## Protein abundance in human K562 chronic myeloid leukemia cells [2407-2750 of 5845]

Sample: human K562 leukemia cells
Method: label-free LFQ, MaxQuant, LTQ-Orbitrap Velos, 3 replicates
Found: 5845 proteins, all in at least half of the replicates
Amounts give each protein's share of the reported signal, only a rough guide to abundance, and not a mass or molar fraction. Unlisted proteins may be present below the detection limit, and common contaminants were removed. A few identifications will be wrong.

| gene | description | abundance (ppm) |
| --- | --- | --- |
| NOP9 | Nucleolar protein 9 | 73 |
| PDPR | Pyruvate dehydrogenase phosphatase regulatory subunit, mitochondrial | 73 |
| NDUFB7 | NADH dehydrogenase [ubiquinone] 1 beta subcomplex subunit 7 | 73 |
| PRPF38B | Pre-mRNA-splicing factor 38B | 73 |
| EXOC8 | Exocyst complex component 8 | 73 |
| TGFB1 | Transforming growth factor beta-1 proprotein | 73 |
| STK26 | Serine/threonine-protein kinase 26 | 73 |
| TUT7 | Terminal uridylyltransferase 7 | 73 |
| ANLN | Anillin | 73 |
| BCR | Breakpoint cluster region protein | 73 |
| RFC1 | Replication factor C subunit 1 | 73 |
| QKI | KH domain-containing RNA-binding protein QKI | 73 |
| ADISSP | Adipose-secreted signaling protein | 73 |
| UQCC2 | Ubiquinol-cytochrome c reductase complex assembly factor 2 | 73 |
| ZNF281 | Zinc finger protein 281 | 73 |
| LACTB2 | Endoribonuclease LACTB2 | 73 |
| PHF3 | PHD finger protein 3 | 73 |
| WDR44 | WD repeat-containing protein 44 | 73 |
| MRPL4 | Large ribosomal subunit protein uL4m | 73 |
| MORC2 | ATPase MORC2 | 72 |
| MED4 | Mediator of RNA polymerase II transcription subunit 4 | 72 |
| SF3B4 | Splicing factor 3B subunit 4 | 72 |
| CFAP36 | Cilia- and flagella-associated protein 36 | 72 |
| TMEM209 | Transmembrane protein 209 | 72 |
| GNE | Bifunctional UDP-N-acetylglucosamine 2-epimerase/N-acetylmannosamine kinase | 72 |
| DCTD | Deoxycytidylate deaminase | 72 |
| GSS | Glutathione synthetase | 72 |
| TXNL4A | Thioredoxin-like protein 4A | 72 |
| NCBP2 | Nuclear cap-binding protein subunit 2 | 72 |
| ERLIN1 | Erlin-1 | 72 |
| KIF20A | Kinesin-like protein KIF20A | 72 |
| DOCK7 | Dedicator of cytokinesis protein 7 | 72 |
| OSGEP | tRNA N6-adenosine threonylcarbamoyltransferase | 72 |
| PARN | Poly(A)-specific ribonuclease PARN | 72 |
| ATP13A1 | Endoplasmic reticulum transmembrane helix translocase | 72 |
| METTL3 | N(6)-adenosine-methyltransferase catalytic subunit METTL3 | 71 |
| ZC3H11A | Zinc finger CCCH domain-containing protein 11A | 71 |
| INTS13 | Integrator complex subunit 13 | 71 |
| DPP9 | Dipeptidyl peptidase 9 | 71 |
| ABCC1 | Multidrug resistance-associated protein 1 | 71 |
| PRPF18 | Pre-mRNA-splicing factor 18 | 71 |
| SHTN1 | Shootin-1 | 71 |
| UBE2B | Ubiquitin-conjugating enzyme E2 B | 71 |
| SNX17 | Sorting nexin-17 | 71 |
| NRAS | GTPase NRas | 71 |
| URI1 | Unconventional prefoldin RPB5 interactor 1 | 71 |
| LIMS1 | LIM and senescent cell antigen-like-containing domain protein 1 | 71 |
| PFDN2 | Prefoldin subunit 2 | 71 |
| INTS14 | Integrator complex subunit 14 | 71 |
| MYO9B | Unconventional myosin-IXb | 71 |
| PFDN4 | Prefoldin subunit 4 | 71 |
| GTPBP10 | GTP-binding protein 10 | 71 |
| ABCB7 | Iron-sulfur clusters transporter ABCB7, mitochondrial | 71 |
| QNG1 | Queuosine 5'-phosphate N-glycosylase/hydrolase | 71 |
| AK4 | Adenylate kinase 4, mitochondrial | 70 |
| CDCA2 | Cell division cycle-associated protein 2 | 70 |
| TAGLN | Transgelin | 70 |
| BAZ2A | Bromodomain adjacent to zinc finger domain protein 2A | 70 |
| CCDC12 | Coiled-coil domain-containing protein 12 | 70 |
| ECE2 | Endothelin-converting enzyme 2 | 70 |
| COX7A2L | Cytochrome c oxidase subunit 7A2-like, mitochondrial | 70 |
| SEC24A | Protein transport protein Sec24A | 70 |
| FBXL18 | F-box/LRR-repeat protein 18 | 70 |
| SIRT2 | NAD-dependent protein deacetylase sirtuin-2 | 70 |
| CMIP | C-Maf-inducing protein | 70 |
| TFB1M | Dimethyladenosine transferase 1, mitochondrial | 70 |
| DNAJB11 | DnaJ homolog subfamily B member 11 | 70 |
| LSM14A | Protein LSM14 homolog A | 70 |
| ZNF131 | Zinc finger protein 131 | 70 |
| MRPS31 | Small ribosomal subunit protein mS31 | 69 |
| SCRN3 | Secernin-3 | 69 |
| SEC11A | Signal peptidase complex catalytic subunit SEC11A | 69 |
| USP11 | Ubiquitin carboxyl-terminal hydrolase 11 | 69 |
| MTERF3 | Transcription termination factor 3, mitochondrial | 69 |
| HEXIM1 | Protein HEXIM1 | 69 |
| SMAP | Small acidic protein | 69 |
| CABIN1 | Calcineurin-binding protein cabin-1 | 69 |
| KIDINS220 | Kinase D-interacting substrate of 220 kDa | 69 |
| ARF4 | ADP-ribosylation factor 4 | 69 |
| CISD1 | CDGSH iron-sulfur domain-containing protein 1 | 69 |
| EHD4 | EH domain-containing protein 4 | 69 |
| PRPF39 | Pre-mRNA-processing factor 39 | 69 |
| SIPA1 | Signal-induced proliferation-associated protein 1 | 69 |
| BCS1L | Mitochondrial chaperone BCS1 | 69 |
| ABHD10 | Palmitoyl-protein thioesterase ABHD10, mitochondrial | 69 |
| ABT1 | Activator of basal transcription 1 | 68 |
| COX20 | Cytochrome c oxidase assembly protein COX20, mitochondrial | 68 |
| DCAF1 | DDB1- and CUL4-associated factor 1 | 68 |
| PRMT3 | Protein arginine N-methyltransferase 3 | 68 |
| ARPC3 | Actin-related protein 2/3 complex subunit 3 | 68 |
| RRBP1 | Ribosome-binding protein 1 | 68 |
| IST1 | IST1 homolog | 68 |
| THUMPD1 | THUMP domain-containing protein 1 | 68 |
| EIF2B2 | Translation initiation factor eIF2B subunit beta | 68 |
| STK4 | Serine/threonine-protein kinase 4 | 68 |
| ZYG11B | Protein zyg-11 homolog B | 68 |
| PAXBP1 | PAX3- and PAX7-binding protein 1 | 68 |
| WDR48 | WD repeat-containing protein 48 | 68 |
| MELK | Maternal embryonic leucine zipper kinase | 68 |
| PPP4R2 | Serine/threonine-protein phosphatase 4 regulatory subunit 2 | 68 |
| GTF3C3 | General transcription factor 3C polypeptide 3 | 68 |
| CTPS2 | CTP synthase 2 | 68 |
| MIX23 | Protein MIX23 | 68 |
| LAMTOR1 | Ragulator complex protein LAMTOR1 | 68 |
| ZCCHC3 | Zinc finger CCHC domain-containing protein 3 | 68 |
| MRPL3 | Large ribosomal subunit protein uL3m | 68 |
| RNASEH2C | Ribonuclease H2 subunit C | 67 |
| SCAF8 | SR-related and CTD-associated factor 8 | 67 |
| OTULIN | Ubiquitin thioesterase otulin | 67 |
| CHRAC1 | Chromatin accessibility complex protein 1 | 67 |
| HCCS | Holocytochrome c-type synthase | 67 |
| SMAD1 | Mothers against decapentaplegic homolog 1 | 67 |
| TRAPPC2L | Trafficking protein particle complex subunit 2-like protein | 67 |
| NFATC2IP | NFATC2-interacting protein | 67 |
| PLBD2 | Putative phospholipase B-like 2 | 67 |
| FBXO22 | F-box only protein 22 | 67 |
| NISCH | Nischarin | 67 |
| EAF1 | ELL-associated factor 1 | 67 |
| TYW3 | tRNA wybutosine-synthesizing protein 3 homolog | 67 |
| SLC38A2 | Sodium-coupled neutral amino acid symporter 2 | 66 |
| FNTA | Protein farnesyltransferase/geranylgeranyltransferase type-1 subunit alpha | 66 |
| ASAH1 | Acid ceramidase | 66 |
| PPP6C | Serine/threonine-protein phosphatase 6 catalytic subunit | 66 |
| SPG7 | Mitochondrial inner membrane m-AAA protease component paraplegin | 66 |
| CYB5A | Cytochrome b5 | 66 |
| AAAS | Aladin | 66 |
| MCCC1 | Methylcrotonoyl-CoA carboxylase subunit alpha, mitochondrial | 66 |
| NSMCE3 | Non-structural maintenance of chromosomes element 3 homolog | 66 |
| SRPK2 | SRSF protein kinase 2 | 66 |
| POLR3D | DNA-directed RNA polymerase III subunit RPC4 | 66 |
| WDR55 | WD repeat-containing protein 55 | 66 |
| SQLE | Squalene monooxygenase | 66 |
| GPX4 | Phospholipid hydroperoxide glutathione peroxidase GPX4 | 66 |
| CHD1L | Chromodomain-helicase-DNA-binding protein 1-like | 66 |
| CLPTM1L | Lipid scramblase CLPTM1L | 66 |
| TASOR2 | Protein TASOR 2 | 66 |
| ABI1 | Abl interactor 1 | 66 |
| CMC2 | COX assembly mitochondrial protein 2 homolog | 66 |
| RNF213 | E3 ubiquitin-protein ligase RNF213 | 66 |
| SAMHD1 | Deoxynucleoside triphosphate triphosphohydrolase SAMHD1 | 65 |
| HDGFL2 | Hepatoma-derived growth factor-related protein 2 | 65 |
| H2AZ1/H2AZ2 | Histone H2A.Z | 65 |
| NDUFS4 | NADH dehydrogenase [ubiquinone] iron-sulfur protein 4, mitochondrial | 65 |
| PDXDC1 | Pyridoxal-dependent decarboxylase domain-containing protein 1 | 65 |
| ZNF277 | Zinc finger protein 277 | 65 |
| ATG9A | Autophagy-related protein 9A | 65 |
| ATP2A3 | Sarcoplasmic/endoplasmic reticulum calcium ATPase 3 | 65 |
| FLOT2 | Flotillin-2 | 65 |
| ARMC10 | Armadillo repeat-containing protein 10 | 65 |
| UBR1 | E3 ubiquitin-protein ligase UBR1 | 65 |
| WASHC5 | WASH complex subunit 5 | 65 |
| XAB2 | Pre-mRNA-splicing factor SYF1 | 65 |
| PTK2B | Protein-tyrosine kinase 2-beta | 65 |
| ETFDH | Electron transfer flavoprotein-ubiquinone oxidoreductase, mitochondrial | 65 |
| GATAD2A | Transcriptional repressor p66-alpha | 65 |
| GLYR1 | Cytokine-like nuclear factor N-PAC | 65 |
| QRICH1 | Transcriptional regulator QRICH1 | 65 |
| EIPR1 | EARP and GARP complex-interacting protein 1 | 64 |
| GALM | Galactose mutarotase | 64 |
| GTF2F1 | General transcription factor IIF subunit 1 | 64 |
| MYCBP | c-Myc-binding protein | 64 |
| FASTKD5 | FAST kinase domain-containing protein 5, mitochondrial | 64 |
| NIPSNAP1 | Protein NipSnap homolog 1 | 64 |
| NHP2 | H/ACA ribonucleoprotein complex subunit 2 | 64 |
| PRKAR1A | cAMP-dependent protein kinase type I-alpha regulatory subunit | 64 |
| PDCL3 | Phosducin-like protein 3 | 64 |
| MAPK3 | Mitogen-activated protein kinase 3 | 64 |
| PRRC1 | Protein PRRC1 | 64 |
| MAP3K7 | Mitogen-activated protein kinase kinase kinase 7 | 64 |
| NDUFB9 | NADH dehydrogenase [ubiquinone] 1 beta subcomplex subunit 9 | 64 |
| GATD1 | Glutamine amidotransferase-like class 1 domain-containing protein 1 | 64 |
| SDCBP | Syntenin-1 | 64 |
| GAMT | Guanidinoacetate N-methyltransferase | 64 |
| MTMR14 | Phosphatidylinositol-3,5-bisphosphate 3-phosphatase MTMR14 | 64 |
| PKMYT1 | Membrane-associated tyrosine- and threonine-specific cdc2-inhibitory kinase | 64 |
| TSC22D4 | TSC22 domain family protein 4 | 64 |
| ZNF512 | Zinc finger protein 512 | 63 |
| RB1 | Retinoblastoma-associated protein | 63 |
| DNAJB12 | DnaJ homolog subfamily B member 12 | 63 |
| SUMF2 | Inactive C-alpha-formylglycine-generating enzyme 2 | 63 |
| ASF1B | Histone chaperone ASF1B | 63 |
| TIA1 | Cytotoxic granule associated RNA binding protein TIA1 | 63 |
| TCEA1 | Transcription elongation factor A protein 1 | 63 |
| CPNE1 | Copine-1 | 63 |
| DCAKD | Dephospho-CoA kinase domain-containing protein | 63 |
| ACADSB | Short/branched chain specific acyl-CoA dehydrogenase, mitochondrial | 63 |
| FIP1L1 | Pre-mRNA 3'-end-processing factor FIP1 | 63 |
| UNC45A | Protein unc-45 homolog A | 63 |
| SPART | Spartin | 63 |
| AURKB | Aurora kinase B | 63 |
| PCCB | Propionyl-CoA carboxylase beta chain, mitochondrial | 63 |
| MYL6 | Myosin light polypeptide 6 | 63 |
| CREG1 | Protein CREG1 | 63 |
| POLR3E | DNA-directed RNA polymerase III subunit RPC5 | 63 |
| RPE/RPEL1 | Ribulose-phosphate 3-epimerase | 63 |
| MED1 | Mediator of RNA polymerase II transcription subunit 1 | 63 |
| ANO10 | Anoctamin-10 | 63 |
| COPG2 | Coatomer subunit gamma-2 | 63 |
| GINS4 | DNA replication complex GINS protein SLD5 | 63 |
| NAPA | Alpha-soluble NSF attachment protein | 62 |
| RABGGTA | Geranylgeranyl transferase type-2 subunit alpha | 62 |
| TMEM161A | Transmembrane protein 161A | 62 |
| ABCB10 | ATP-binding cassette sub-family B member 10, mitochondrial | 62 |
| ZNG1A/ZNG1B/ZNG1C/… | Zinc-regulated GTPase metalloprotein activator 1A | 62 |
| FBXO30 | F-box only protein 30 | 62 |
| SQSTM1 | Sequestosome-1 | 62 |
| AGFG1 | Arf-GAP domain and FG repeat-containing protein 1 | 62 |
| AK3 | GTP:AMP phosphotransferase AK3, mitochondrial | 62 |
| DNAJC21 | DnaJ homolog subfamily C member 21 | 62 |
| SMARCD2 | SWI/SNF-related matrix-associated actin-dependent regulator of chromatin subfamily D member 2 | 62 |
| CEP170 | Centrosomal protein of 170 kDa | 62 |
| RDH11 | Retinol dehydrogenase 11 | 62 |
| CZIB | CXXC motif containing zinc binding protein | 62 |
| ARL1 | ADP-ribosylation factor-like protein 1 | 62 |
| TMED4 | Transmembrane emp24 domain-containing protein 4 | 62 |
| CTNNBL1 | Beta-catenin-like protein 1 | 62 |
| EP300 | Histone acetyltransferase p300 | 62 |
| SCCPDH | Saccharopine dehydrogenase-like oxidoreductase | 62 |
| KLHDC3 | Kelch domain-containing protein 3 | 62 |
| RNASEH2B | Ribonuclease H2 subunit B | 62 |
| HECTD3 | E3 ubiquitin-protein ligase HECTD3 | 62 |
| ODR4 | Protein odr-4 homolog | 62 |
| ABCD3 | ATP-binding cassette sub-family D member 3 | 62 |
| DNAJB6 | DnaJ homolog subfamily B member 6 | 62 |
| MAP3K20 | Mitogen-activated protein kinase kinase kinase 20 | 62 |
| MRPL9 | Large ribosomal subunit protein bL9m | 62 |
| DTYMK | Thymidylate kinase | 62 |
| DDX28 | Probable ATP-dependent RNA helicase DDX28 | 62 |
| GCSH | Glycine cleavage system H protein, mitochondrial | 62 |
| ASF1A | Histone chaperone ASF1A | 62 |
| ISG20L2 | Interferon-stimulated 20 kDa exonuclease-like 2 | 62 |
| CHEK2 | Serine/threonine-protein kinase Chk2 | 62 |
| FAM114A2 | Protein FAM114A2 | 61 |
| DIDO1 | Death-inducer obliterator 1 | 61 |
| NUP42 | Nucleoporin NUP42 | 61 |
| TM9SF2 | Transmembrane 9 superfamily member 2 | 61 |
| RABGGTB | Geranylgeranyl transferase type-2 subunit beta | 61 |
| CHM | Rab proteins geranylgeranyltransferase component A 1 | 61 |
| GOLPH3 | Golgi phosphoprotein 3 | 61 |
| MBOAT7 | Membrane-bound acylglycerophosphatidylinositol O-acyltransferase MBOAT7 | 61 |
| SUCLA2 | Succinate--CoA ligase [ADP-forming] subunit beta, mitochondrial | 61 |
| PCIF1 | mRNA (2'-O-methyladenosine-N(6)-)-methyltransferase | 61 |
| COMMD3 | COMM domain-containing protein 3 | 61 |
| CAST | Calpastatin | 61 |
| LAMTOR2 | Ragulator complex protein LAMTOR2 | 61 |
| FKBP8 | Peptidyl-prolyl cis-trans isomerase FKBP8 | 61 |
| PRORP | Mitochondrial ribonuclease P catalytic subunit | 61 |
| MINPP1 | Multiple inositol polyphosphate phosphatase 1 | 61 |
| COPS8 | COP9 signalosome complex subunit 8 | 61 |
| DR1 | Protein Dr1 | 61 |
| SLC25A12 | Electrogenic aspartate/glutamate antiporter SLC25A12, mitochondrial | 61 |
| ACBD3 | Golgi resident protein GCP60 | 61 |
| DCUN1D5 | DCN1-like protein 5 | 61 |
| PKN1 | Serine/threonine-protein kinase N1 | 60 |
| NENF | Neudesin | 60 |
| MIOS | GATOR2 complex protein MIOS | 60 |
| BECN1 | Beclin-1 | 60 |
| PDCD10 | Programmed cell death protein 10 | 60 |
| SNX1 | Sorting nexin-1 | 60 |
| TRAPPC4 | Trafficking protein particle complex subunit 4 | 60 |
| MKRN2 | E3 ubiquitin-protein ligase makorin-2 | 60 |
| CYP20A1 | Cytochrome P450 20A1 | 60 |
| PML | Protein PML | 60 |
| RPS6KA1 | Ribosomal protein S6 kinase alpha-1 | 60 |
| RTF1 | RNA polymerase-associated protein RTF1 homolog | 60 |
| CLTB | Clathrin light chain B | 60 |
| MED15 | Mediator of RNA polymerase II transcription subunit 15 | 59 |
| GGCT | Gamma-glutamylcyclotransferase | 59 |
| OGFR | OGFR protein | 59 |
| RAB24 | Ras-related protein Rab-24 | 59 |
| TMEM9 | Proton-transporting V-type ATPase complex assembly regulator TMEM9 | 59 |
| INTS6 | Integrator complex subunit 6 | 59 |
| RABL6 | Rab-like protein 6 | 59 |
| CASP6 | Caspase-6 | 59 |
| MME | Neprilysin | 59 |
| VWA8 | von Willebrand factor A domain-containing protein 8 | 59 |
| SRSF5 | Serine/arginine-rich splicing factor 5 | 59 |
| COA1 | Cytochrome c oxidase assembly factor 1 homolog | 59 |
| DCTN4 | Dynactin subunit 4 | 59 |
| CYB5R4 | Cytochrome b5 reductase 4 | 59 |
| ARL8B | ADP-ribosylation factor-like protein 8B | 59 |
| XIAP | E3 ubiquitin-protein ligase XIAP | 59 |
| RAB4A | Ras-related protein Rab-4A | 59 |
| METTL2B | tRNA N(3)-cytidine methyltransferase METTL2B | 59 |
| POGLUT3 | Protein O-glucosyltransferase 3 | 59 |
| EZH2 | Histone-lysine N-methyltransferase EZH2 | 59 |
| PKN2 | Serine/threonine-protein kinase N2 | 59 |
| PLXNA1 | Plexin-A1 | 59 |
| KDM5C | Lysine-specific demethylase 5C | 59 |
| Q5DNC6 | Ser/thr protein kinase Emk1/MARK2 isoform EMK1A | 59 |
| FKBP1A | Peptidyl-prolyl cis-trans isomerase FKBP1A | 59 |
| NEDD8 | Ubiquitin-like protein NEDD8 | 58 |
| ROCK1 | Rho-associated protein kinase 1 | 58 |
| PHKG2 | Phosphorylase b kinase gamma catalytic chain, liver/testis isoform | 58 |
| VAC14 | Protein VAC14 homolog | 58 |
| RTCA | RNA 3'-terminal phosphate cyclase | 58 |
| AKAP8 | A-kinase anchor protein 8 | 58 |
| ATP2C1 | Calcium-transporting ATPase type 2C member 1 | 58 |
| MRPS15 | Small ribosomal subunit protein uS15m | 58 |
| DHRS7 | Dehydrogenase/reductase SDR family member 7 | 58 |
| RFC5 | Replication factor C subunit 5 | 58 |
| CRTC2 | CREB-regulated transcription coactivator 2 | 58 |
| TARS2 | Threonine--tRNA ligase, mitochondrial | 58 |
| BID | BH3-interacting domain death agonist | 58 |
| NIT2 | Omega-amidase NIT2 | 58 |
| NCSTN | Nicastrin | 58 |
| PRKAG1 | 5'-AMP-activated protein kinase subunit gamma-1 | 58 |
| ISY1 | Pre-mRNA-splicing factor ISY1 homolog | 58 |
| CPSF4 | Cleavage and polyadenylation specificity factor subunit 4 | 58 |
| PRKCD | Protein kinase C delta type | 58 |
| HMGA1 | High mobility group protein HMG-I/HMG-Y | 58 |
| STEAP3 | Metalloreductase STEAP3 | 58 |
| PURA | Transcriptional activator protein Pur-alpha | 58 |
| NVL | Nuclear valosin-containing protein-like | 58 |
| COX15 | Heme A synthase COX15 | 57 |
| EPM2AIP1 | EPM2A-interacting protein 1 | 57 |
| BABAM1 | BRISC and BRCA1-A complex member 1 | 57 |
| HZGJ | Dynein axonemal assembly factor 10 | 57 |
| STK24 | Serine/threonine-protein kinase 24 | 57 |
| CCDC9 | Coiled-coil domain-containing protein 9 | 57 |
| DCXR | L-xylulose reductase | 57 |
| NUDCD3 | NudC domain-containing protein 3 | 57 |
| TOPBP1 | DNA topoisomerase 2-binding protein 1 | 57 |
| LEPR | Leptin receptor | 57 |
| ZFR | Zinc finger RNA-binding protein | 57 |
| EIF2B4 | Translation initiation factor eIF2B subunit delta | 57 |
| NUDT9 | ADP-ribose pyrophosphatase, mitochondrial | 57 |
| XRCC1 | DNA repair protein XRCC1 | 57 |
| TTK | Dual specificity protein kinase TTK | 57 |
| WDFY1 | WD repeat and FYVE domain-containing protein 1 | 57 |
| LZTFL1 | Leucine zipper transcription factor-like protein 1 | 57 |
| STUB1 | E3 ubiquitin-protein ligase CHIP | 57 |
| ATG16L1 | Autophagy-related protein 16-1 | 57 |
| HSPA12A | Heat shock 70 kDa protein 12A | 57 |
| SCFD2 | Sec1 family domain-containing protein 2 | 57 |
| MFF | Mitochondrial fission factor | 56 |
| TMED9 | Transmembrane emp24 domain-containing protein 9 | 56 |
| GRK2 | Beta-adrenergic receptor kinase 1 | 56 |
| ORC5 | Origin recognition complex subunit 5 | 56 |
| TRAF2 | TNF receptor-associated factor 2 | 56 |
| GEMIN6 | Gem-associated protein 6 | 56 |
| DHODH | Dihydroorotate dehydrogenase (quinone), mitochondrial | 56 |
| CYP51A1 | Lanosterol 14-alpha demethylase | 56 |
| DUSP12 | Dual specificity protein phosphatase 12 | 56 |